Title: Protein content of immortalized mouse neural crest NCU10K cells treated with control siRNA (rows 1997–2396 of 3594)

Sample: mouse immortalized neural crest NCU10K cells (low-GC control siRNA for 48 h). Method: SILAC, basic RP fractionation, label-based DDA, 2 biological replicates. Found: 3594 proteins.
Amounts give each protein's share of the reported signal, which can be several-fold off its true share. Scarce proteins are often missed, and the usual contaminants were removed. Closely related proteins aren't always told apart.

rank	gene	abundance (ppm)	seen in
1997	Cnot2	28	2/2
1998	Smchd1	28	2/2
1999	Lrrc58	28	2/2
2000	Rad23a	28	2/2
2001	Hint2	28	2/2
2002	Rbms2	28	2/2
2003	Ndufa12	28	2/2
2004	Cul2	28	2/2
2005	Vps35l	28	2/2
2006	Ddi2	28	2/2
2007	Cstf3	28	2/2
2008	Papss2	28	2/2
2009	Ermp1	28	2/2
2010	1810009A15Rik	28	2/2
2011	Pip4p2	27	2/2
2012	Akt2	27	2/2
2013	Wbp11	27	2/2
2014	Lhpp	27	2/2
2015	Ndufa11	27	2/2
2016	Akr7a2	27	2/2
2017	Zranb2	27	2/2
2018	Tbl1x	27	2/2
2019	Pnn	27	2/2
2020	Sec23b	27	2/2
2021	Abcd3	27	2/2
2022	Nampt	27	2/2
2023	Lrch3	27	2/2
2024	Macrod1	27	2/2
2025	Ebna1bp2	27	2/2
2026	P10404	27	2/2
2027	Tom1	27	2/2
2028	Actr10	27	2/2
2029	Ano6	27	2/2
2030	Chmp4b	27	2/2
2031	Cryz	27	2/2
2032	Mcu	27	2/2
2033	Eml3	27	2/2
2034	Larp7	27	2/2
2035	Impact	27	2/2
2036	Pym1	27	2/2
2037	Nudt3	27	2/2
2038	Cnpy3	26	2/2
2039	Cnot9	26	2/2
2040	Trmt112	26	2/2
2041	Ecm1	26	2/2
2042	Myl12b/Myl9	26	2/2
2043	Map2	26	2/2
2044	Ciao1	26	2/2
2045	Mrpl40	26	2/2
2046	Unc45a	26	2/2
2047	Pds5a	26	2/2
2048	Uxs1	26	2/2
2049	Trappc3	26	2/2
2050	Cyp51a1	26	2/2
2051	Sord	26	2/2
2052	Elovl1	26	2/2
2053	Rnmt	26	2/2
2054	Rrp9	26	2/2
2055	Pofut2	26	2/2
2056	Elp1	26	2/2
2057	Ncapd2	26	2/2
2058	Pcca	26	2/2
2059	Xpnpep3	26	2/2
2060	Synj2bp	26	2/2
2061	Mavs	26	2/2
2062	Tjap1	26	2/2
2063	App	26	2/2
2064	Gga1	26	2/2
2065	Adss1	26	2/2
2066	Arl3	25	2/2
2067	Stat1	25	2/2
2068	Seh1l	25	2/2
2069	Fryl	25	2/2
2070	Wdr11	25	2/2
2071	Ndufaf2	25	2/2
2072	Csnk1a1	25	2/2
2073	Cpne3	25	2/2
2074	Paf1	25	2/2
2075	Nt5c3b	25	2/2
2076	Qsox1	25	2/2
2077	Dpm1	25	2/2
2078	Dhrs7b	25	2/2
2079	Ilvbl	25	2/2
2080	Aaas	25	2/2
2081	Sf3b4	25	2/2
2082	Ubl4a	25	2/2
2083	Cox20	25	2/2
2084	Mrpl3	25	2/2
2085	Fam50a/Fam50b	25	2/2
2086	Fndc3b	25	2/2
2087	Ssbp1	25	2/2
2088	Ik	25	2/2
2089	Zc3h4	25	2/2
2090	Smarce1	25	2/2
2091	Rps6ka3	25	2/2
2092	Msto1	25	2/2
2093	Brox	25	2/2
2094	Exosc2	25	2/2
2095	Gm2a	24	2/2
2096	Prss23	24	2/2
2097	Dhx30	24	2/2
2098	Ndufc2	24	2/2
2099	Drap1	24	2/2
2100	Atg4b	24	2/2
2101	Fhl3	24	2/2
2102	Nup37	24	2/2
2103	Acap2	24	2/2
2104	Prcp	24	2/2
2105	Add1	24	2/2
2106	Cab39l	24	2/2
2107	Lamb2	24	2/2
2108	Pex19	24	2/2
2109	Tmx2	24	2/2
2110	Itga1	24	2/2
2111	Polr1g	24	2/2
2112	Comp	24	2/2
2113	Fkbp15	24	2/2
2114	Coasy	24	2/2
2115	Slc7a1	24	1/2
2116	Nle1	24	2/2
2117	Trip12	24	2/2
2118	Pak1ip1	24	2/2
2119	Pygb	24	2/2
2120	Gulp1	24	2/2
2121	Pspc1	24	2/2
2122	Hddc3	24	2/2
2123	Apip	23	2/2
2124	Exosc6	23	2/2
2125	Glrx	23	2/2
2126	Map2k4	23	2/2
2127	Tbl2	23	2/2
2128	Dnah8	23	1/2
2129	Prpsap2	23	2/2
2130	Fmr1	23	2/2
2131	Tsen34	23	2/2
2132	Sumo1	23	2/2
2133	Snap23	23	2/2
2134	Ube3a	23	2/2
2135	Fermt2	23	2/2
2136	Rras	23	2/2
2137	Cd2ap	23	2/2
2138	Rpap3	23	2/2
2139	Casp3	23	2/2
2140	Col28a1	23	2/2
2141	Rbm17	23	2/2
2142	Trim3	23	2/2
2143	Rab8a	23	2/2
2144	Taco1	23	2/2
2145	Lyplal1	23	2/2
2146	Scyl1	23	2/2
2147	Hk2	23	2/2
2148	Cyb5a	23	2/2
2149	Polr2e	23	2/2
2150	Oxsr1	23	2/2
2151	Map2k2	23	2/2
2152	Praf2	23	2/2
2153	Cpsf3	23	2/2
2154	Commd9	22	2/2
2155	Efl1	22	2/2
2156	Bag2	22	2/2
2157	Ldhb	22	2/2
2158	Klhdc4	22	2/2
2159	Grb2	22	2/2
2160	Paip2	22	2/2
2161	RtcA	22	2/2
2162	Ppat	22	2/2
2163	Vps26c	22	2/2
2164	Pomp	22	2/2
2165	Clasp1	22	2/2
2166	Eml2	22	2/2
2167	Nup35	22	2/2
2168	Utp14a	22	2/2
2169	Cpt1a	22	2/2
2170	Fto	22	2/2
2171	Znf330	22	2/2
2172	Acsl5	22	2/2
2173	Tuba4a	22	2/2
2174	Nosip	22	2/2
2175	Herc4	22	2/2
2176	Rala/Ralb	22	2/2
2177	Cul5	22	2/2
2178	Ptcd3	22	2/2
2179	Pum2	22	2/2
2180	Nip7	22	2/2
2181	Ano10	22	2/2
2182	Mix23	22	2/2
2183	Dcun1d1	22	2/2
2184	Usp15	22	2/2
2185	Slirp	22	2/2
2186	Wdr4	22	2/2
2187	Rraga	22	2/2
2188	Ufl1	22	2/2
2189	Pih1d1	22	2/2
2190	Sec24a	22	2/2
2191	Arl2	22	2/2
2192	Myo9b	22	2/2
2193	Smoc2	22	2/2
2194	Akt1	22	2/2
2195	Ppp1r8	22	2/2
2196	Ascc3	22	2/2
2197	Slc1a4	22	2/2
2198	Hat1	21	2/2
2199	Hspa13	21	2/2
2200	Ppp4c	21	2/2
2201	Lsm14a	21	2/2
2202	Ptbp3	21	2/2
2203	Bckdhb	21	2/2
2204	Echdc2	21	2/2
2205	Rad21	21	2/2
2206	Cops7b	21	2/2
2207	Asph	21	2/2
2208	Chchd4	21	2/2
2209	Mrpl19	21	2/2
2210	Phf6	21	2/2
2211	Ipo11	21	2/2
2212	Rprd1b	21	2/2
2213	Ints3	21	2/2
2214	Chchd6	21	2/2
2215	Poglut2	21	2/2
2216	Scrib	21	2/2
2217	Nup88	21	2/2
2218	Pon2	21	2/2
2219	Bcat2	21	2/2
2220	Plaur	21	2/2
2221	Ylpm1	21	2/2
2222	Sipa1l1	21	2/2
2223	Ilkap	21	2/2
2224	Cdc42bpg	21	2/2
2225	Acp6	21	2/2
2226	Epm2aip1	21	2/2
2227	Cnot3	21	2/2
2228	Skap2	21	1/2
2229	Poglut3	21	2/2
2230	Lnpk	21	2/2
2231	Bud31	21	2/2
2232	Tmem63a	20	2/2
2233	Slc44a1	20	2/2
2234	Srp19	20	2/2
2235	Ncoa5	20	2/2
2236	Pes1	20	2/2
2237	Lrrc8d	20	2/2
2238	Exosc8	20	2/2
2239	Anapc1	20	2/2
2240	Hmox1	20	2/2
2241	Skic2	20	2/2
2242	Nub1	20	2/2
2243	Ogdhl	20	2/2
2244	Agfg1	20	2/2
2245	Rbbp9	20	2/2
2246	Xpo7	20	2/2
2247	Fmnl3	20	2/2
2248	Rela	20	2/2
2249	Exosc5	20	2/2
2250	Smyd5	20	2/2
2251	Grb14	20	2/2
2252	Mrps9	20	2/2
2253	Lgalsl	20	2/2
2254	Nceh1	20	2/2
2255	Nubp1	20	2/2
2256	Ndufa6	20	2/2
2257	Pdcd10	20	2/2
2258	Sdhc	20	2/2
2259	Arfgap3	20	2/2
2260	Erf	20	2/2
2261	Kdsr	20	2/2
2262	Clip2	20	2/2
2263	Serpinb8	20	2/2
2264	Bcl2l1	19	2/2
2265	Tmx3	19	2/2
2266	Flot2	19	2/2
2267	Mad2l1	19	2/2
2268	Usp19	19	2/2
2269	Nop16	19	2/2
2270	Mettl13	19	1/2
2271	Anapc4	19	2/2
2272	Ethe1	19	2/2
2273	Sec16a	19	2/2
2274	Bphl	19	2/2
2275	Znf428	19	2/2
2276	Tbl3	19	2/2
2277	Thyn1	19	2/2
2278	Abcb6	19	2/2
2279	Auh	19	2/2
2280	Mob1b/Mob1a	19	2/2
2281	Clpb	19	2/2
2282	Htra2	19	2/2
2283	Pds5b	19	2/2
2284	Pdgfrb	19	2/2
2285	Pigs	19	2/2
2286	Ipo4	19	2/2
2287	Glipr2	19	2/2
2288	Hspb6	19	2/2
2289	Ptk2	19	2/2
2290	F11r	19	2/2
2291	Cisd2	19	2/2
2292	Nrbp1	19	2/2
2293	Ifi204	19	2/2
2294	Slc35b2	19	2/2
2295	Zw10	19	2/2
2296	Ube2g2	19	2/2
2297	Aspscr1	19	2/2
2298	Soat1	19	2/2
2299	Fam91a1	19	2/2
2300	Elp2	19	2/2
2301	Tnpo2	19	2/2
2302	Aup1	19	2/2
2303	Add3	19	2/2
2304	Papola/Papolb	19	2/2
2305	Osbp	19	2/2
2306	Chp1	19	2/2
2307	Lbh	19	2/2
2308	Emc10	19	2/2
2309	Stam2	18	2/2
2310	Polr2g	18	2/2
2311	Top2b	18	2/2
2312	Gm5862	18	2/2
2313	Fam114a2	18	2/2
2314	Cux1	18	2/2
2315	Snx18	18	2/2
2316	Nfix	18	2/2
2317	Hgsnat	18	2/2
2318	Asah1	18	2/2
2319	Thoc6	18	2/2
2320	Tgfb2	18	2/2
2321	Wasl	18	2/2
2322	Slc25a45	18	2/2
2323	Cyp2j6	18	2/2
2324	Gla	18	2/2
2325	Rfc2	18	2/2
2326	Lamtor3	18	2/2
2327	Eef2k	18	2/2
2328	Pola1	18	2/2
2329	Dnajc3	18	2/2
2330	Fuca1	18	2/2
2331	Fahd1	18	2/2
2332	Otud6b	18	2/2
2333	Armc1	18	2/2
2334	Tbc1d8b	18	2/2
2335	Hypk	18	2/2
2336	Exosc9	18	2/2
2337	Dock1	18	2/2
2338	Pole3	18	2/2
2339	Hmgcs1	18	2/2
2340	Cpsf1	18	2/2
2341	Ppm1f	18	2/2
2342	Mrpl46	18	2/2
2343	Snx4	18	2/2
2344	Tubgcp2	18	2/2
2345	Vps37b	18	2/2
2346	Yars2	18	2/2
2347	Hectd1	18	2/2
2348	Fah	18	2/2
2349	Ppp1r9b	18	2/2
2350	Ero1a	18	2/2
2351	Gnaq	18	2/2
2352	Copz2	18	2/2
2353	Ctnnbl1	18	2/2
2354	Lztfl1	18	2/2
2355	Tp53bp1	17	2/2
2356	Atp6v1d	17	2/2
2357	Cacna2d1	17	2/2
2358	Uqcrq	17	2/2
2359	Ier3ip1	17	2/2
2360	Prelp	17	2/2
2361	Rbm27	17	2/2
2362	Slc25a1	17	2/2
2363	Cpd	17	2/2
2364	Ormdl3	17	2/2
2365	Dnajc11	17	2/2
2366	Sdf4	17	2/2
2367	Edf1	17	2/2
2368	Kdm1a	17	2/2
2369	Ist1	17	2/2
2370	Cstf1	17	2/2
2371	Trmt1	17	2/2
2372	Arid1a	17	2/2
2373	Fabp7	17	2/2
2374	Yif1b	17	2/2
2375	Slc1a5	17	2/2
2376	Tmed4	17	2/2
2377	Znf622	17	2/2
2378	Serpinb1a	17	2/2
2379	Nudt4	17	2/2
2380	Mrpl53	17	2/2
2381	Ppie	17	2/2
2382	Endod1	17	2/2
2383	Bag5	17	2/2
2384	Dnajb4	17	2/2
2385	Scamp1	17	2/2
2386	Luc7l	17	2/2
2387	Cwc15	17	2/2
2388	Tm9sf4	17	2/2
2389	Tnrc6b	17	2/2
2390	Tfam	17	2/2
2391	Mrps22	17	2/2
2392	Rab35	17	2/2
2393	Rimoc1	17	2/2
2394	Pvr	17	2/2
2395	Plscr1	17	2/2
2396	Smc4	17	2/2